# MLCL 54:6

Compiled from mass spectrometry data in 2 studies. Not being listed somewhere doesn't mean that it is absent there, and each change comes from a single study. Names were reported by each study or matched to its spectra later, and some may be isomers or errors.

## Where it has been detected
epididymal adipose tissue (Mus musculus): 1 study
cerebral cortex (Mus musculus): 1 study
liver (Mus musculus): 1 study
skeletal muscle (Mus musculus): 1 study

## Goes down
aged (112 weeks) vs young (8 weeks) [cerebral cortex of male C57BL/6J mice]: 1.6x (n=5)
aged (112 weeks) vs young (8 weeks) [femoral muscle of male C57BL/6J mice]: 4x (n=5)